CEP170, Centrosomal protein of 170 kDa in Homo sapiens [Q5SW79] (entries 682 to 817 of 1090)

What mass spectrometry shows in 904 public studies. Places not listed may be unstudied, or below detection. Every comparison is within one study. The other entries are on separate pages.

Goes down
• orthochromatic stage vs polychromatophilic stage [FACS-sorted erythroid cells from in vitro differentiation of human CD34+ hematopoietic stem and progenitor cells]: 2.3x (n=4)
• BRG1 knockout after 8 months vs early time point [human HCT116 colorectal cancer cells]: 1.3x (n=2)
• NDUFS2 knockout vs wild type [human HEK293T cells]: 1.6x (n=3)
• MG132 vs DMSO in cysteine-free medium [human HEK293T cells]: 1.5x (n=4)
• venetoclax-azacitidine resistant subline vs parental [human HL-60 acute myeloid leukemia cells]: 1.7x (n=4)
• LYN knockout vs wild type [secreted proteins in serum-free conditioned medium of human HS-5 bone marrow stromal cells]: quantified only in LYN WT (n=3)
• ionizing radiation-induced senescence vs proliferating cells [human hTERT RPE-1 retinal pigment epithelial cells]: 2.3x (n=4)
• induced hepatocytes vs iPSCs, both control [induced hepatocytes differentiated from human iPSCs in culture vs human induced pluripotent stem cells]: 2.4x (n=5)
• iPSC 201B7 vs parental dermal fibroblasts [human induced pluripotent stem cells 201B7 vs human dermal fibroblasts HDF1388 in culture]: 4.2x (n=3)
• pro-fibrotic conditions (no bFGF, higher seeding density) vs control (bFGF) [decellularized extracellular matrix deposited by iPSC-derived cardiac fibroblasts]: 3.4x (n=3)
• day 17 of differentiation vs day 0 [human induced pluripotent stem cells differentiated into keratinocytes in culture]: 1.7x (n=5)
• HSV-1 (MOI 0.1, 5 days) vs mock infection [human iPSC-derived (KOLF2.1J) neurons differentiated for 21 days]: 2.4x (n=3)
• HSV-1 (MOI 1, 5 days) vs mock infection [human iPSC-derived (KOLF2.1J) neurons differentiated for 21 days]: 3x (n=3)
• HSV-1 (MOI 5, 5 days) vs mock infection [human iPSC-derived (KOLF2.1J) neurons differentiated for 21 days]: 2.4x (n=3)
• day 7 of differentiation vs day 0 iPSCs [human Ff-I01 iPSCs differentiated into hepatocyte-like cells in 2D culture]: 1.4x (n=3)
• day 13 of differentiation vs day 0 iPSCs [human Ff-I01 iPSCs differentiated into hepatocyte-like cells in 2D culture]: 1.7x (n=3)
• day 17 of differentiation vs day 0 iPSCs [human Ff-I01 iPSCs differentiated into hepatocyte-like cells in 2D culture]: 3.3x (n=2)
• day 21 of differentiation vs day 0 iPSCs [human Ff-I01 iPSCs differentiated into hepatocyte-like cells in 2D culture]: 3.6x (n=3)
• apical-out suspension culture vs Matrigel culture, both in differentiation medium for 6 days [human jejunal enteroids derived from adult stem cells]: 7.6x (n=4)
• PMA vs untreated, in SNORD127-inactivated cells [human K562 cells with SNORD127 gene inactivated]: 1.6x (n=3)
• imatinib-resistant ImR vs parental K562, both drug-free [human K562 chronic myeloid leukemia cells and their imatinib-resistant derivative ImR]: 1.4x (n=4)
• 10 nM R1881 vs ethanol vehicle [human LNCaP cells grown in charcoal-stripped serum medium]: 1.5x (n=3)
• long-term estrogen deprivation vs parental regular medium [human MCF7 breast cancer cells]: 1.6x (n=3)
• palbociclib (7 days) vs DMSO, in serum-containing medium [human MDA-MB-231 breast cancer cells]: 1.3x (n=2)
• day 2 vs day 0 of adipogenic induction, no inhibitor [human mesenchymal stem cells during induced adipogenic differentiation]: 1.9x (n=3)
• day 59 duct-like organoids vs day 13 pancreatic progenitors [pancreatic cells differentiated in vitro from human embryonic stem cell line HUES8]: 1.7x (n=3)
• 500 nM brequinar (7 days) vs DMSO [human PaTu-8902 pancreatic cancer cells]: 1.5x (n=3)
• 5 uM brequinar (7 days) vs DMSO [human PaTu-8902 pancreatic cancer cells]: 1.6x (n=3)
• 5 uM brequinar (24 h) vs DMSO [human PaTu-8988T pancreatic cancer cells]: 1.4x (n=3)
• long-term zinc treatment vs untreated [human PC-3 prostate cancer cells]: 4.3x (n=3)
• day 8 vs day 0 of neuronal induction, 3D culture [human ReNcell neural stem cells differentiated into neurons]: 1.4x (n=2)
• day 18 vs day 0 of neuronal induction, 3D culture [human ReNcell neural stem cells differentiated into neurons]: 1.6x (n=2)
• palbociclib alone (enlarged) vs palbociclib plus Torin1 for 6 days [human RPE1 cells arrested in G1 with palbociclib]: 1.9x (n=3)
• differentiation for 10 days vs undifferentiated, wild type [human SH-SY5Y neuroblastoma cells]: 1.8x (n=3)
• Semliki Forest virus infection vs mock [human THP-1 cells]: 1.5x (n=4)
• PMA-differentiated M0 macrophages vs undifferentiated THP-1 monocytes [PMA-differentiated human THP-1 macrophages vs human THP-1 cells]: 1.7x (n=3)
• TA shRNA knockdown vs no knockdown, both with doxycycline for 9 days [human WaGa Merkel cell carcinoma cells]: 1.6x (n=3)
• etoposide-resistant WERI-ETOR vs parental WERI-RB1 [human WERI-RB1 retinoblastoma cells]: 2.4x (n=5)

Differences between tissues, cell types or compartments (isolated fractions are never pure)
• isolated cerebral vessels vs bulk cortical tissue [cortical brain tissue of healthy adult humans]: 3.7x lower (n=4)
• cortical plate vs ventricular zone [microdissected layers of human developing neocortex]: 5.1x higher (n=4, technical repeats)
• nucleus vs cytoplasm in mock-infected cells [Homo sapiens cultured cells]: 1.6x higher (n=4)
• FOXJ1-positive vs FOXJ1-negative epithelium [laser-microdissected epithelial cells from human fallopian tube lesions and high-grade serous carcinoma]: 1.6x higher (n=25)
• fibroblasts vs iPSCs [Homo sapiens]: 1.5x higher (n=3)
• foreskin fibroblasts vs H9 embryonic stem cells [Homo sapiens]: 1.4x higher (n=3)
• foreskin fibroblasts vs HS980 embryonic stem cells [Homo sapiens]: 1.6x higher (n=3)
• immortalized HCMEC/D3 cells vs primary HBMVEC [Homo sapiens]: 1.9x lower (n=3)
• microsomes vs cell lysate [human HEK293T cells expressing cleavable epitope-tagged REEP5]: 1.3x lower (n=3)
• microsomes vs cell lysate [human HEK293T cells expressing cleavable epitope-tagged SEC61b]: 1.3x lower (n=3)
• hepatic stellate cells vs hepatocytes [Homo sapiens]: quantified only in Stellate cells (n=3)
• HepG2 cells vs PH5CH hepatocytes [Homo sapiens]: 6.2x lower (n=3)
• HLE cells vs PH5CH hepatocytes [Homo sapiens]: 1.8x lower (n=3)
• HT-29 cells vs iPSCs [Homo sapiens]: 1.5x lower (n=3)
• Huh-7 Lunet hepatoma cells vs HEK293 cells [Homo sapiens]: 2.3x lower (n=4)
• HUVECs vs iPSCs [Homo sapiens]: 2.2x higher (n=3)
• neurites vs somata, wild-type ZNF804A [Homo sapiens iPSC-derived cortical neurons]: 1.5x higher (n=5)
• KURAMOCHI vs NIHOVCAR3 cells [Homo sapiens]: 2.4x higher (n=6)
• KURAMOCHI vs CAOV3 cells [Homo sapiens]: 2.9x higher (n=6)
• CD44-negative GLAST-negative oligodendrocyte-like cells vs CD44-positive GLAST-positive astrocyte-like cells [sorted cells of the IDH1-mutant astrocytoma-derived line LGG275 after growth factor withdrawal]: 1.5x higher (n=3)
• blood vessels vs alveoli [laser-microdissected formalin-fixed paraffin-embedded lung sections from people with idiopathic pulmonary fibrosis]: 3x higher (n=3)
• hSYN1::dTomato+ neurons vs SOX2::EGFP+ progenitors at day 40 [Homo sapiens]: 2.2x higher (n=3)
• hSYN1::dTomato+ neurons vs SOX2::EGFP+ progenitors at day 60 [Homo sapiens]: 1.9x higher (n=3)
• hSYN1::dTomato+ neurons vs SOX2::EGFP+ progenitors at day 90 [Homo sapiens]: 1.8x higher (n=3)
• hSYN1::dTomato+ neurons vs SOX2::EGFP+ progenitors at day 120 [Homo sapiens]: 1.9x higher (n=3)
• RKO cells vs iPSCs [Homo sapiens]: 2.5x lower (n=3)
• spinal cord vs cerebral cortex [formalin-fixed paraffin-embedded mid-gestation human fetal brain tissue (14-16 gestational weeks)]: 2x lower (n=6)
• extracellular vesicles vs whole cell lysate [Homo sapiens trophectoderm stem cells]: 19x lower (n=6)

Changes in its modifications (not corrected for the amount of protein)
• K775 acetylation (Q5SW79): HDAC3 knockout with catalytically inactive HDAC3 vs wild type [human HAP1 cells]: 1.6x lower (n=3)
• S1019 phosphorylation (Q5SW79): 2 µM rosiglitazone vs solvent control [differentiated human SGBS adipocytes at day 12]: 2.1x lower (n=4)
• S1019 phosphorylation (Q5SW79): differentiated adipocytes (solvent) vs preadipocytes [differentiated human SGBS adipocytes at day 12 vs human SGBS preadipocytes]: 2.3x lower (n=4)
• S1059 phosphorylation (Q5SW79): hypoxia and glucose deprivation vs normoxia and glucose-replete [human 5637 bladder cancer cells]: 1.8x higher (n=3)
• S1059 phosphorylation (Q5SW79): 10% serum (10 min) vs untreated [human DLD-1 cells]: 18x higher (n=4)
• S1059 phosphorylation (Q5SW79): activation for 6 h vs unstimulated [human Jurkat T cells]: 1.6x higher (n=3)
• S1059 phosphorylation (Q5SW79): 10% serum (10 min) vs untreated [human ML-1 cells]: 1.5x higher (n=4)
• S1059 phosphorylation (Q5SW79): okadaic acid vs untreated [human retinal pigment epithelial cells]: 1.8x higher (n=3)
• S1059 phosphorylation (Q5SW79): hypoxia and glucose deprivation vs normoxia and glucose-replete [human T24 bladder cancer cells]: 3.1x higher (n=3)
• S1079 phosphorylation (Q5SW79): DYRK1B-SFB overexpression (doxycycline, 36 h) vs DYRK1B control line [human RPE1 epithelial cells]: 1.8x lower (n=2)
• S1079 phosphorylation (Q5SW79): LB-100 (4 µM, 12 h) vs untreated [human SW-480 colorectal adenocarcinoma cells]: 2.9x higher (n=4)
• S1085 phosphorylation (Q5SW79): okadaic acid vs untreated [human retinal pigment epithelial cells]: 1.5x higher (n=3)
• S1112 phosphorylation (Q5SW79): CRP-XL (10 µg/ml, 5 min) vs resting [washed blood platelets from healthy adult volunteers]: 1.6x lower (n=5)
• S1112 phosphorylation (Q5SW79): 2 µM rosiglitazone vs solvent control [differentiated human SGBS adipocytes at day 12]: 1.8x lower (n=4)
• S1112 phosphorylation (Q5SW79): MRTX1257 (72 h) vs DMSO [human SW837 colorectal cancer cells]: 1.4x lower (n=4)
• S1112 phosphorylation (Q5SW79): lipid-tethered Siglec-9 glycopolypeptide vs vehicle, both with LPS for 5 min [CMAS knockout THP-1 macrophages stimulated with LPS]: 1.4x lower (n=3)
• S1114 phosphorylation (Q5SW79): 8 days vs 0 min of differentiation [human pluripotent stem cells differentiating into cerebral organoids]: 1.4x higher (n=4)
• S1126 phosphorylation (Q5SW79): 10% serum (10 min) vs untreated [human cardiac myocytes (HCM) in culture]: 1.7x lower (n=4)
• S1160 phosphorylation (Q5SW79): SARS-CoV-2 infection (24 h) vs mock [human A549-ACE2 cells]: 2x higher (n=3)
• S1160 phosphorylation (Q5SW79): 30 min anti-IgM stimulation vs unstimulated, both with DMSO solvent [human BL-2 Burkitt lymphoma cells]: 1.5x higher (n=2)
• S1160 phosphorylation (Q5SW79): bFGF (50 ng/ml, 5 min) vs PBS, both with DMSO pretreatment [human D425 medulloblastoma cells]: 2.8x higher (n=3)
• S1160 phosphorylation (Q5SW79): bFGF (50 ng/ml, 5 min) vs PBS, both with Prostetin pretreatment [human D425 medulloblastoma cells]: 2.7x higher (n=3)
• S1160 phosphorylation (Q5SW79): 10% serum (10 min) vs untreated [human DLD-1 cells]: 2.1x higher (n=4)
• S1160 phosphorylation (Q5SW79): monkeypox virus infection (12 h) vs mock [human foreskin fibroblast HFF-1 cells]: 2.1x higher (n=5)
• S1160 phosphorylation (Q5SW79): activation for 6 h vs unstimulated [human Jurkat T cells]: 1.7x lower (n=3)
• S1160 phosphorylation (Q5SW79): 10% serum (10 min) vs untreated [human ML-1 cells]: 1.9x higher (n=4)
• S1160 phosphorylation (Q5SW79): 18 nM carfilzomib (24 h) vs DMSO [human MM.1S multiple myeloma cells]: 7.9x higher (n=3)
• S1160 phosphorylation (Q5SW79): DYRK1A(WT)-SFB overexpression vs parental [human RPE-1 retinal pigment epithelial cells]: 2.4x lower (n=4)
• S1160 phosphorylation (Q5SW79): kinase-dead DYRK1A(K188R)-SFB vs wild-type DYRK1A-SFB overexpression [human RPE-1 retinal pigment epithelial cells]: 2.1x higher (n=4)
• S1160 phosphorylation (Q5SW79): 2 µM rosiglitazone vs solvent control [differentiated human SGBS adipocytes at day 12]: 5.5x lower (n=4)
• S1160 phosphorylation (Q5SW79): differentiated adipocytes (solvent) vs preadipocytes [differentiated human SGBS adipocytes at day 12 vs human SGBS preadipocytes]: 10x lower (n=4)
• S1160 phosphorylation (Q5SW79): IGF-1 (10 nM, 15 min) vs unstimulated [human SH-SY5Y neuroblastoma cells, serum-starved for 4 h]: 3.5x higher (n=6)
• S1160 phosphorylation (Q5SW79): 1Ins analog (10 nM, 15 min) vs unstimulated [human SH-SY5Y neuroblastoma cells, serum-starved for 4 h]: 3.2x higher (n=6)
• S1160 phosphorylation (Q5SW79): SCF (8 min) vs untreated [human skin-derived mast cells cultured from skin]: 3x higher (n=3)
• S1160 phosphorylation (Q5SW79): SCF (30 min) vs untreated [human skin-derived mast cells cultured from skin]: 3.6x higher (n=3)
• S1160 phosphorylation (Q5SW79): SCF (8 min) vs untreated [human skin-derived mast cells cultured from foreskin tissue]: 3x higher (n=3)
• S1160 phosphorylation (Q5SW79): SCF (30 min) vs untreated [human skin-derived mast cells cultured from foreskin tissue]: 3.6x higher (n=3)
• S1160 phosphorylation (Q5SW79): LB-100 (4 µM, 12 h) vs untreated [human SW-480 colorectal adenocarcinoma cells]: 3.8x higher (n=4)
• S1162 phosphorylation (Q5SW79): RICTOR shRNA vs scrambled shRNA, both not irradiated [human ACHN kidney cancer cells with RICTOR shRNA vs human ACHN kidney cancer cells with scrambled shRNA]: 1.8x lower (n=4)
• S1165 phosphorylation (Q5SW79): 30 min anti-IgM stimulation vs unstimulated, both with DMSO solvent [human BL-2 Burkitt lymphoma cells]: 1.3x lower (n=2)
• S1165 phosphorylation (Q5SW79): CRP-XL (10 µg/ml, 5 min) vs resting [washed blood platelets from healthy adult volunteers]: 1.5x lower (n=5)
• S1165 phosphorylation (Q5SW79): 10% serum (10 min) vs untreated [human cardiac myocytes (HCM) in culture]: 1.7x lower (n=4)
• S1165 phosphorylation (Q5SW79): 10% serum (10 min) vs untreated [human DLD-1 cells]: 1.6x lower (n=4)
• S1165 phosphorylation (Q5SW79): Salmonella infection (2 h) vs uninfected [human HCT116 cells]: 1.5x higher (n=3)
• S1165 phosphorylation (Q5SW79): monkeypox virus infection (24 h) vs mock [human foreskin fibroblast HFF-1 cells]: 5.6x higher (n=5)
• S1165 phosphorylation (Q5SW79): 10% serum (10 min) vs untreated [human ML-1 cells]: 2.1x lower (n=4)
• S1165 phosphorylation (Q5SW79): cisplatin for 24 h vs untreated, V5-CT45 cells [human OVCAR5 ovarian cancer cells]: 2x higher (n=4)
• S1165 phosphorylation (Q5SW79): USP7 inhibitor (2 h) vs untreated [human retinal pigment epithelial cells]: 1.4x higher (n=3)
• S1165 phosphorylation (Q5SW79): USP7 inhibitor (4 h) vs untreated [human retinal pigment epithelial cells]: 1.6x higher (n=2)
• S1165 phosphorylation (Q5SW79): DYRK1B-SFB overexpression (doxycycline, 36 h) vs DYRK1B control line [human RPE1 epithelial cells]: 1.9x lower (n=2)
• S1165 phosphorylation (Q5SW79): 2 µM rosiglitazone vs solvent control [differentiated human SGBS adipocytes at day 12]: 5.5x lower (n=4)
• S1165 phosphorylation (Q5SW79): IGF-1 (10 nM, 15 min) vs unstimulated [human SH-SY5Y neuroblastoma cells, serum-starved for 4 h]: 3x higher (n=6)
• S1165 phosphorylation (Q5SW79): 1Ins analog (10 nM, 15 min) vs unstimulated [human SH-SY5Y neuroblastoma cells, serum-starved for 4 h]: 2.8x higher (n=6)
• S1165 phosphorylation (Q5SW79): 4 days vs 0 min of differentiation [human pluripotent stem cells differentiating into cerebral organoids]: 1.5x higher (n=4)
• S1165 phosphorylation (Q5SW79): 8 days vs 0 min of differentiation [human pluripotent stem cells differentiating into cerebral organoids]: 1.7x higher (n=4)
• S1167 phosphorylation (Q5SW79): USP7 inhibitor (4 h) vs untreated [human retinal pigment epithelial cells]: 1.4x higher (n=2)
• S1167 phosphorylation (Q5SW79): okadaic acid vs untreated [human retinal pigment epithelial cells]: 1.9x higher (n=3)
• S1167 phosphorylation (Q5SW79): DYRK1B-SFB overexpression (doxycycline, 36 h) vs DYRK1B control line [human RPE1 epithelial cells]: 1.4x higher (n=2)
• S1167 phosphorylation (Q5SW79): 8 days vs 0 min of differentiation [human pluripotent stem cells differentiating into cerebral organoids]: 1.9x higher (n=4)
• S1198 phosphorylation (Q5SW79): 30 min anti-IgM stimulation vs unstimulated, both with DMSO solvent [human BL-2 Burkitt lymphoma cells]: 3.6x lower (n=2)
• S1198 phosphorylation (Q5SW79): 10% serum (10 min) vs untreated [human cardiac myocytes (HCM) in culture]: 1.8x lower (n=4)
• S1198 phosphorylation (Q5SW79): 10% serum (10 min) vs untreated [human DLD-1 cells]: 33x lower (n=4)
• S1198 phosphorylation (Q5SW79): Salmonella infection (30 min) vs uninfected [human HCT116 cells]: 2.6x lower (n=3)
• S1198 phosphorylation (Q5SW79): Salmonella infection (2 h) vs uninfected [human HCT116 cells]: 2.2x lower (n=3)
• S1198 phosphorylation (Q5SW79): MRTX1257 (24 h) vs DMSO [human MIA PaCa-2 pancreatic cancer cells]: 2.1x lower (n=4)
• S1198 phosphorylation (Q5SW79): vvDD-IL2 vaccinia virus infection vs mock [human PANC-1 pancreatic carcinoma cells]: 2.4x lower (n=4)
• S1198 phosphorylation (Q5SW79): USP7 inhibitor (2 h) vs untreated [human retinal pigment epithelial cells]: 1.4x higher (n=3)
• S1198 phosphorylation (Q5SW79): USP7 inhibitor (4 h) vs untreated [human retinal pigment epithelial cells]: 2.6x higher (n=2)
• S1198 phosphorylation (Q5SW79): okadaic acid vs untreated [human retinal pigment epithelial cells]: 3x higher (n=3)
• S1198 phosphorylation (Q5SW79): DYRK1A(WT)-SFB overexpression vs parental [human RPE-1 retinal pigment epithelial cells]: 1.8x lower (n=4)